17-Hydroxyprogesterone

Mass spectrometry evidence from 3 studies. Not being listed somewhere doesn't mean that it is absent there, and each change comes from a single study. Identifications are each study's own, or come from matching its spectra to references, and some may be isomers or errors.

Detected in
skin (Homo sapiens) — 1 study
urine (Homo sapiens) — 1 study
liver (Rattus norvegicus) — 1 study
blood plasma (Rattus norvegicus) — 1 study
placenta (Rattus norvegicus) — 1 study
fetal liver (Rattus norvegicus) — 1 study
fetal brain (Rattus norvegicus) — 1 study